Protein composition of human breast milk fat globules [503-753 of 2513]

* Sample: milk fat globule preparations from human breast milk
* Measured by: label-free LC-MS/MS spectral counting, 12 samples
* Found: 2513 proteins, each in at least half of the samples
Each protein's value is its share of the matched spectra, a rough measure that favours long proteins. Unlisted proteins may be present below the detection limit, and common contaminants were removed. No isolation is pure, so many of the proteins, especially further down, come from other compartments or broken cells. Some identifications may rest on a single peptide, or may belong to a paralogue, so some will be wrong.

| Gene name | Accession | Description | Abundance (%) |
| --- | --- | --- | --- |
| PRKAG1 | P54619 | 5'-AMP-activated protein kinase subunit gamma-1 | 0.042 |
| PSMA2 | P25787 | Proteasome subunit alpha type-2 | 0.042 |
| EMC1 | Q8N766 | ER membrane protein complex subunit 1 | 0.042 |
| ALDH1A1 | P00352 | Aldehyde dehydrogenase 1A1 | 0.042 |
| PFN1 | P07737 | Profilin-1 | 0.042 |
| PPP2R1A | P30153 | Serine/threonine-protein phosphatase 2A 65 kDa regulatory subunit A alpha isoform | 0.042 |
| SARS1 | P49591 | Serine--tRNA ligase, cytoplasmic | 0.042 |
| LRPAP1 | P30533 | Alpha-2-macroglobulin receptor-associated protein | 0.042 |
| LTA4H | P09960 | Leukotriene A-4 hydrolase | 0.041 |
| CD9 | P21926 | CD9 antigen | 0.041 |
| CHMP6 | Q96FZ7 | Charged multivesicular body protein 6 | 0.041 |
| EIF3E | P60228 | Eukaryotic translation initiation factor 3 subunit E | 0.041 |
| RPS8 | P62241 | Small ribosomal subunit protein eS8 | 0.041 |
| TMC4 | Q7Z404 | Voltage-gated chloride channel TMC4 | 0.041 |
| TMED9 | Q9BVK6 | Transmembrane emp24 domain-containing protein 9 | 0.041 |
| RPS20 | P60866 | Small ribosomal subunit protein uS10 | 0.041 |
| PSMA7 | O14818 | Proteasome subunit alpha type-7 | 0.041 |
| RCN1 | Q15293 | Reticulocalbin-1 | 0.041 |
| PSMA6 | P60900 | Proteasome subunit alpha type-6 | 0.041 |
| NCSTN | Q92542 | Nicastrin | 0.041 |
| THEM6 | Q8WUY1 | Protein THEM6 | 0.041 |
| MANF | P55145 | Mesencephalic astrocyte-derived neurotrophic factor | 0.041 |
| HIBCH | Q6NVY1 | 3-hydroxyisobutyryl-CoA hydrolase, mitochondrial | 0.041 |
| YWHAH | Q04917 | 14-3-3 protein eta | 0.04 |
| ARPC2 | O15144 | Actin-related protein 2/3 complex subunit 2 | 0.04 |
| SRP54 | P61011 | Signal recognition particle subunit SRP54 | 0.04 |
| FDPS | P14324 | Farnesyl pyrophosphate synthase | 0.04 |
| ATL3 | Q6DD88 | Atlastin-3 | 0.04 |
| UBA5 | Q9GZZ9 | Ubiquitin-like modifier-activating enzyme 5 | 0.04 |
| SEC23B | Q15437 | Protein transport protein Sec23B | 0.04 |
| HRAS | P01112 | GTPase HRas | 0.04 |
| CNTFR | P26992 | Ciliary neurotrophic factor receptor subunit alpha | 0.04 |
| IARS1 | P41252 | Isoleucine--tRNA ligase, cytoplasmic | 0.04 |
| ENG | P17813 | Endoglin | 0.04 |
| F7 | P08709 | Coagulation factor VII | 0.04 |
| PIP4K2C | Q8TBX8 | Phosphatidylinositol 5-phosphate 4-kinase type-2 gamma | 0.04 |
| AUP1 | Q9Y679 | Lipid droplet-regulating VLDL assembly factor AUP1 | 0.04 |
| DNAJA1 | P31689 | DnaJ homolog subfamily A member 1 | 0.04 |
| AGR2 | O95994 | Anterior gradient protein 2 homolog | 0.04 |
| LMF2 | Q9BU23 | Lipase maturation factor 2 | 0.04 |
| KIF5B | P33176 | Kinesin-1 heavy chain | 0.04 |
| SLC15A2 | Q16348 | Solute carrier family 15 member 2 | 0.04 |
| SPCS2 | Q15005 | Signal peptidase complex subunit 2 | 0.04 |
| DARS1 | P14868 | Aspartate--tRNA ligase, cytoplasmic | 0.04 |
| TKFC | Q3LXA3 | Triokinase/FMN cyclase | 0.04 |
| MESD | Q14696 | LRP chaperone MESD | 0.04 |
| RP2 | O75695 | Protein XRP2 | 0.04 |
| RPS19 | P39019 | Small ribosomal subunit protein eS19 | 0.039 |
| DYNC1LI2 | O43237 | Cytoplasmic dynein 1 light intermediate chain 2 | 0.039 |
| PSME2 | Q9UL46 | Proteasome activator complex subunit 2 | 0.039 |
| RPS21 | P63220 | Small ribosomal subunit protein eS21 | 0.039 |
| ANKRD13A | Q8IZ07 | Ankyrin repeat domain-containing protein 13A | 0.039 |
| PSMA4 | P25789 | Proteasome subunit alpha type-4 | 0.039 |
| VIM | P08670 | Vimentin | 0.039 |
| PSMD14 | O00487 | 26S proteasome non-ATPase regulatory subunit 14 | 0.038 |
| LRRC26 | Q2I0M4 | Leucine-rich repeat-containing protein 26 | 0.038 |
| G6PD | P11413 | Glucose-6-phosphate 1-dehydrogenase | 0.038 |
| EIF4G1 | Q04637 | Eukaryotic translation initiation factor 4 gamma 1 | 0.038 |
| ARHGAP18 | Q8N392 | Rho GTPase-activating protein 18 | 0.038 |
| RPS15 | P62841 | Small ribosomal subunit protein uS19 | 0.038 |
| PHGDH | O43175 | D-3-phosphoglycerate dehydrogenase | 0.038 |
| SRPRA | P08240 | Signal recognition particle receptor subunit alpha | 0.038 |
| RAB6A | P20340 | Ras-related protein Rab-6A | 0.038 |
| STIP1 | P31948 | Stress-induced-phosphoprotein 1 | 0.038 |
| RNH1 | P13489 | Ribonuclease inhibitor | 0.038 |
| OCLN | Q16625 | Occludin | 0.038 |
| ZDHHC20 | Q5W0Z9 | Palmitoyltransferase ZDHHC20 | 0.038 |
| ESD | P10768 | S-formylglutathione hydrolase | 0.038 |
| SEC22B | O75396 | Vesicle-trafficking protein SEC22b | 0.038 |
| RAB22A | Q9UL26 | Ras-related protein Rab-22A | 0.037 |
| NPTN | Q9Y639 | Neuroplastin | 0.037 |
| TLN1 | Q9Y490 | Talin-1 | 0.037 |
| SLC39A8 | Q9C0K1 | Metal cation symporter ZIP8 | 0.037 |
| ARHGAP1 | Q07960 | Rho GTPase-activating protein 1 | 0.037 |
| DDAH1 | O94760 | N(G),N(G)-dimethylarginine dimethylaminohydrolase 1 | 0.037 |
| BSG | P35613 | Basigin | 0.037 |
| TPD52 | P55327 | Tumor protein D52 | 0.037 |
| MYADM | Q96S97 | Myeloid-associated differentiation marker | 0.037 |
| TMED7 | Q9Y3B3 | Transmembrane emp24 domain-containing protein 7 | 0.037 |
| DNM2 | P50570 | Dynamin-2 | 0.037 |
| CES3 | Q6UWW8 | Carboxylesterase 3 | 0.037 |
| MDH2 | P40926 | Malate dehydrogenase, mitochondrial | 0.037 |
| SELENOF | O60613 | Selenoprotein F | 0.037 |
| RPS6 | P62753 | Small ribosomal subunit protein eS6 | 0.037 |
| PSMC1 | P62191 | 26S proteasome regulatory subunit 4 | 0.037 |
| MSRA | Q9UJ68 | Mitochondrial peptide methionine sulfoxide reductase | 0.037 |
| YWHAQ | P27348 | 14-3-3 protein theta | 0.036 |
| PSMC5 | P62195 | 26S proteasome regulatory subunit 8 | 0.036 |
| FDFT1 | P37268 | Squalene synthase | 0.036 |
| DPM1 | O60762 | Dolichol-phosphate mannosyltransferase subunit 1 | 0.036 |
| SLC16A1 | P53985 | Monocarboxylate transporter 1 | 0.036 |
| UBE2L3 | P68036 | Ubiquitin-conjugating enzyme E2 L3 | 0.036 |
| ARL1 | P40616 | ADP-ribosylation factor-like protein 1 | 0.036 |
| RAP2B | P61225 | Ras-related protein Rap-2b | 0.036 |
| DPP3 | Q9NY33 | Dipeptidyl peptidase 3 | 0.036 |
| S100A9 | P06702 | Protein S100-A9 | 0.036 |
| SCFD1 | Q8WVM8 | Sec1 family domain-containing protein 1 | 0.036 |
| RTRAF | Q9Y224 | RNA transcription, translation and transport factor protein | 0.036 |
| NPEPPS | P55786 | Puromycin-sensitive aminopeptidase | 0.036 |
| GRHPR | Q9UBQ7 | Glyoxylate reductase/hydroxypyruvate reductase | 0.036 |
| HACD3 | Q9P035 | Very-long-chain (3R)-3-hydroxyacyl-CoA dehydratase 3 | 0.036 |
| LDHA | P00338 | L-lactate dehydrogenase A chain | 0.035 |
| MYO1C | O00159 | Unconventional myosin-Ic | 0.035 |
| ANXA7 | P20073 | Annexin A7 | 0.035 |
| HTATIP2 | Q9BUP3 | Protein HTATIP2 | 0.035 |
| RAB8A | P61006 | Ras-related protein Rab-8A | 0.035 |
| DDRGK1 | Q96HY6 | DDRGK domain-containing protein 1 | 0.035 |
| CRYAB | P02511 | Alpha-crystallin B chain | 0.035 |
| CAPG | P40121 | Macrophage-capping protein | 0.035 |
| SLC13A2 | Q13183 | Solute carrier family 13 member 2 | 0.035 |
| COPE | O14579 | Coatomer subunit epsilon | 0.035 |
| CLCA4 | Q14CN2 | Calcium-activated chloride channel regulator 4 | 0.035 |
| LBP | P18428 | Lipopolysaccharide-binding protein | 0.035 |
| IDH2 | P48735 | Isocitrate dehydrogenase [NADP], mitochondrial | 0.035 |
| DHRS7B | Q6IAN0 | Dehydrogenase/reductase SDR family member 7B | 0.034 |
| PA2G4 | Q9UQ80 | Proliferation-associated protein 2G4 | 0.034 |
| EBP | Q15125 | 3-beta-hydroxysteroid-Delta(8),Delta(7)-isomerase | 0.034 |
| ADPGK | Q9BRR6 | ADP-dependent glucokinase | 0.034 |
| SERBP1 | PAIRB_HUMAN | Plasminogen activator inhibitor 1 RNA-binding protein | 0.034 |
| SFN | P31947 | 14-3-3 protein sigma | 0.034 |
| SUMF2 | Q8NBJ7 | Inactive C-alpha-formylglycine-generating enzyme 2 | 0.034 |
| SEL1L | Q9UBV2 | Protein sel-1 homolog 1 | 0.034 |
| C4BPA | P04003 | C4b-binding protein alpha chain | 0.034 |
| GNG12 | Q9UBI6 | Guanine nucleotide-binding protein G(I)/G(S)/G(O) subunit gamma-12 | 0.034 |
| ALDOC | P09972 | Fructose-bisphosphate aldolase C | 0.034 |
| PRKACA | P17612 | cAMP-dependent protein kinase catalytic subunit alpha | 0.034 |
| TMED2 | Q15363 | Transmembrane emp24 domain-containing protein 2 | 0.034 |
| VPS29 | Q9UBQ0 | Vacuolar protein sorting-associated protein 29 | 0.034 |
| VDAC1 | P21796 | Non-selective voltage-gated ion channel VDAC1 | 0.034 |
| RPL13 | P26373 | Large ribosomal subunit protein eL13 | 0.034 |
| RPL27 | P61353 | Large ribosomal subunit protein eL27 | 0.034 |
| AKR1C1 | Q04828 | Aldo-keto reductase family 1 member C1 | 0.033 |
| PRKRA | O75569 | Interferon-inducible double-stranded RNA-dependent protein kinase activator A | 0.033 |
| OGFRL1 | Q5TC84 | Opioid growth factor receptor-like protein 1 | 0.033 |
| EPHX1 | P07099 | Epoxide hydrolase 1 | 0.033 |
| CAPZA2 | P47755 | F-actin-capping protein subunit alpha-2 | 0.033 |
| OLA1 | Q9NTK5 | Obg-like ATPase 1 | 0.033 |
| RHEB | Q15382 | GTP-binding protein Rheb | 0.033 |
| SDCBP | O00560 | Syntenin-1 | 0.033 |
| KRT8 | P05787 | Keratin, type II cytoskeletal 8 | 0.033 |
| SRP68 | Q9UHB9 | Signal recognition particle subunit SRP68 | 0.033 |
| TRAM1 | Q15629 | Translocating chain-associated membrane protein 1 | 0.033 |
| FN1 | P02751 | Fibronectin | 0.033 |
| AARS1 | P49588 | Alanine--tRNA ligase, cytoplasmic | 0.033 |
| LANCL1 | O43813 | Glutathione S-transferase LANCL1 | 0.033 |
| P0DOX7 | P0DOX7 | Immunoglobulin kappa light chain | 0.033 |
| CST3 | P01034 | Cystatin-C | 0.033 |
| RPS9 | P46781 | Small ribosomal subunit protein uS4 | 0.032 |
| MTHFD1 | P11586 | C-1-tetrahydrofolate synthase, cytoplasmic | 0.032 |
| NAP1L1 | P55209 | Nucleosome assembly protein 1-like 1 | 0.032 |
| PSMB2 | P49721 | Proteasome subunit beta type-2 | 0.032 |
| TPD52L2 | O43399 | Tumor protein D54 | 0.032 |
| PGRMC2 | O15173 | Membrane-associated progesterone receptor component 2 | 0.032 |
| AP1B1 | Q10567 | AP-1 complex subunit beta-1 | 0.032 |
| DPEP1 | P16444 | Dipeptidase 1 | 0.032 |
| TMEM43 | Q9BTV4 | Transmembrane protein 43 | 0.032 |
| MIF | P14174 | Macrophage migration inhibitory factor | 0.032 |
| ARF6 | P62330 | ADP-ribosylation factor 6 | 0.032 |
| MBLAC2 | Q68D91 | Acyl-coenzyme A thioesterase MBLAC2 | 0.032 |
| ADGRF1 | Q5T601 | Adhesion G-protein coupled receptor F1 | 0.032 |
| GPT | P24298 | Alanine aminotransferase 1 | 0.032 |
| PDCD4 | Q53EL6 | Programmed cell death protein 4 | 0.032 |
| FAM114A2 | Q9NRY5 | Protein FAM114A2 | 0.032 |
| TSN | Q15631 | Translin | 0.032 |
| PSMD12 | O00232 | 26S proteasome non-ATPase regulatory subunit 12 | 0.032 |
| TAGLN2 | P37802 | Transgelin-2 | 0.032 |
| PAFAH2 | Q99487 | Platelet-activating factor acetylhydrolase 2, cytoplasmic | 0.032 |
| EPCAM | P16422 | Epithelial cell adhesion molecule | 0.032 |
| LPO | P22079 | Lactoperoxidase | 0.031 |
| AIMP1 | Q12904 | Aminoacyl tRNA synthase complex-interacting multifunctional protein 1 | 0.031 |
| AP1M2 | Q9Y6Q5 | AP-1 complex subunit mu-2 | 0.031 |
| PRKAR1A | P10644 | cAMP-dependent protein kinase type I-alpha regulatory subunit | 0.031 |
| FAM84B | FA84B_HUMAN | Protein FAM84B | 0.031 |
| PGLS | O95336 | 6-phosphogluconolactonase | 0.031 |
| EIF3J | O75822 | Eukaryotic translation initiation factor 3 subunit J | 0.031 |
| STK24 | Q9Y6E0 | Serine/threonine-protein kinase 24 | 0.031 |
| SRPRB | Q9Y5M8 | Signal recognition particle receptor subunit beta | 0.031 |
| ARPC4 | P59998 | Actin-related protein 2/3 complex subunit 4 | 0.031 |
| ANXA11 | P50995 | Annexin A11 | 0.031 |
| G3BP1 | Q13283 | Ras GTPase-activating protein-binding protein 1 | 0.031 |
| DDX3X/DDX3Y | O00571 | ATP-dependent RNA helicase DDX3X | 0.031 |
| GART | P22102 | Trifunctional purine biosynthetic protein adenosine-3 | 0.03 |
| ABHD17C | Q6PCB6 | Alpha/beta hydrolase domain-containing protein 17C | 0.03 |
| CSRP1 | P21291 | Cysteine and glycine-rich protein 1 | 0.03 |
| PSMC6 | P62333 | 26S proteasome regulatory subunit 10B | 0.03 |
| SEPTIN2 | Q15019 | Septin-2 | 0.03 |
| SACM1L | Q9NTJ5 | Phosphatidylinositol-3-phosphatase SAC1 | 0.03 |
| SURF4 | O15260 | Surfeit locus protein 4 | 0.03 |
| NAPRT | Q6XQN6 | Nicotinate phosphoribosyltransferase | 0.03 |
| PSMA5 | P28066 | Proteasome subunit alpha type-5 | 0.03 |
| RPS11 | P62280 | Small ribosomal subunit protein uS17 | 0.03 |
| BMP1 | P13497 | Bone morphogenetic protein 1 | 0.03 |
| ARRB1 | P49407 | Beta-arrestin-1 | 0.03 |
| GOT1 | P17174 | Aspartate aminotransferase, cytoplasmic | 0.03 |
| NAP1L4 | Q99733 | Nucleosome assembly protein 1-like 4 | 0.03 |
| WDR61 | WDR61_HUMAN | WD repeat-containing protein 61 | 0.03 |
| CLINT1 | Q14677 | Clathrin interactor 1 | 0.03 |
| EIF2S2 | P20042 | Eukaryotic translation initiation factor 2 subunit 2 | 0.03 |
| DNAJB11 | Q9UBS4 | DnaJ homolog subfamily B member 11 | 0.03 |
| VTN | P04004 | Vitronectin | 0.03 |
| USP14 | P54578 | Ubiquitin carboxyl-terminal hydrolase 14 | 0.03 |
| FKBP3 | Q00688 | Peptidyl-prolyl cis-trans isomerase FKBP3 | 0.03 |
| FAM49A | FA49A_HUMAN | Protein FAM49A | 0.029 |
| KRT7 | P08729 | Keratin, type II cytoskeletal 7 | 0.029 |
| DHRSX | Q8N5I4 | Polyprenol dehydrogenase | 0.029 |
| SYAP1 | Q96A49 | Synapse-associated protein 1 | 0.029 |
| PSMA1 | P25786 | Proteasome subunit alpha type-1 | 0.029 |
| EEF1B2 | P24534 | Elongation factor 1-beta | 0.029 |
| TARS1 | P26639 | Threonine--tRNA ligase 1, cytoplasmic | 0.029 |
| PYGL | P06737 | Glycogen phosphorylase, liver form | 0.029 |
| UFSP2 | Q9NUQ7 | Ufm1-specific protease 2 | 0.029 |
| STRAP | Q9Y3F4 | Serine-threonine kinase receptor-associated protein | 0.029 |
| DDX1 | Q92499 | ATP-dependent RNA helicase DDX1 | 0.029 |
| SNAP29 | O95721 | Synaptosomal-associated protein 29 | 0.029 |
| TOM1 | O60784 | Target of Myb1 membrane trafficking protein | 0.029 |
| LIPE | Q05469 | Hormone-sensitive lipase | 0.029 |
| NARS1 | O43776 | Asparagine--tRNA ligase, cytoplasmic | 0.029 |
| LCP1 | P13796 | Plastin-2 | 0.029 |
| MCTS1 | Q9ULC4 | Malignant T-cell-amplified sequence 1 | 0.029 |
| HSPA4 | P34932 | Heat shock 70 kDa protein 4 | 0.029 |
| PSMD5 | Q16401 | 26S proteasome non-ATPase regulatory subunit 5 | 0.029 |
| STT3A | P46977 | Dolichyl-diphosphooligosaccharide--protein glycosyltransferase subunit STT3A | 0.029 |
| RASAL1 | O95294 | RasGAP-activating-like protein 1 | 0.028 |
| TBL2 | Q9Y4P3 | Transducin beta-like protein 2 | 0.028 |
| FERMT2 | Q96AC1 | Fermitin family homolog 2 | 0.028 |
| EIF4A2 | Q14240 | Eukaryotic initiation factor 4A-II | 0.028 |
| YARS1 | P54577 | Tyrosine--tRNA ligase, cytoplasmic | 0.028 |
| RPL23A | P62750 | Large ribosomal subunit protein uL23 | 0.028 |
| SERINC2 | Q96SA4 | Serine incorporator 2 | 0.028 |
| GOLPH3 | Q9H4A6 | Golgi phosphoprotein 3 | 0.028 |
| C18orf32 | Q8TCD1 | UPF0729 protein C18orf32 | 0.028 |
| ATL1 | Q8WXF7 | Atlastin-1 | 0.028 |
| CEACAM1 | P13688 | Cell adhesion molecule CEACAM1 | 0.028 |
| SEC31A | O94979 | Protein transport protein Sec31A | 0.028 |
| VPS25 | Q9BRG1 | Vacuolar protein-sorting-associated protein 25 | 0.028 |
| HNRNPK | P61978 | Heterogeneous nuclear ribonucleoprotein K | 0.028 |
| DNAJB2 | P25686 | DnaJ homolog subfamily B member 2 | 0.028 |
| PCMT1 | P22061 | Protein-L-isoaspartate(D-aspartate) O-methyltransferase | 0.028 |
| TMOD3 | Q9NYL9 | Tropomodulin-3 | 0.028 |
| CRABP1 | P29762 | Cellular retinoic acid-binding protein 1 | 0.027 |
| CDK5RAP3 | Q96JB5 | CDK5 regulatory subunit-associated protein 3 | 0.027 |
| TSNAX | Q99598 | Translin-associated protein X | 0.027 |
| RPL14 | P50914 | Large ribosomal subunit protein eL14 | 0.027 |
| ARL15 | Q9NXU5 | ADP-ribosylation factor-like protein 15 | 0.027 |
| CBR1 | P16152 | Carbonyl reductase [NADPH] 1 | 0.027 |
| CAPRIN1 | Q14444 | Caprin-1 | 0.027 |
| RAB13 | P51153 | Ras-related protein Rab-13 | 0.027 |
| USP5 | P45974 | Ubiquitin carboxyl-terminal hydrolase 5 | 0.027 |
| H4C1 | P62805 | Histone H4 | 0.027 |
| PSMD11 | O00231 | 26S proteasome non-ATPase regulatory subunit 11 | 0.027 |
| CD97 | CD97_HUMAN | CD97 antigen | 0.027 |